# Striatal phosphorylation sites in mice given a high versus a low dose of a D1 dopamine receptor agonist

Mice in a working memory capacity task received either a high or a low dose of the D1 dopamine receptor agonist SKF, and the striatum was collected during memory retrieval. D1 agonists have an inverted-U dose-response on working memory: moderate doses improve it and high doses impair it. The proposed explanation involves cAMP/PKA signalling in the striatum versus the prefrontal cortex. Phosphopeptides were enriched and quantified by label-free mass spectrometry.

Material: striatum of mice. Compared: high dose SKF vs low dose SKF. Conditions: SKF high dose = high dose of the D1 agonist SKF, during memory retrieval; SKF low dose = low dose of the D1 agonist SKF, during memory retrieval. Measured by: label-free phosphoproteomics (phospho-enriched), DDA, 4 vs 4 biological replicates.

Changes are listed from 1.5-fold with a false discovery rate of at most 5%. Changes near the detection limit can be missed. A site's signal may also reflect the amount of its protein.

Of 4317 phosphorylation sites tested, 3 were higher and 1 lower in “SKF high dose” than in “SKF low dose”.

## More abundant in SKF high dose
  Ap3d1 T758 – AP-3 complex subunit delta-1 [O54774]  26-fold, 3/3 agree
  Stk32c S17 – Serine/threonine-protein kinase 32C [Q8QZV4]  23-fold, 2/2 agree
  Lmtk3 S962 – Serine/threonine-protein kinase LMTK3 [Q5XJV6]  7.1-fold, 3/3 agree

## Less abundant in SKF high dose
  Camk2b S397 – Calcium/calmodulin-dependent protein kinase type II subunit beta [P28652]  140-fold, 2/2 agree

Very few sites separate the two doses. The largest is a lower level of CaMKII beta S397 with the high dose. AP-3 delta-1 T758 is higher with the high dose than the low dose, and it is also lower with the low dose than with vehicle, so this difference mainly reflects an effect of the low dose.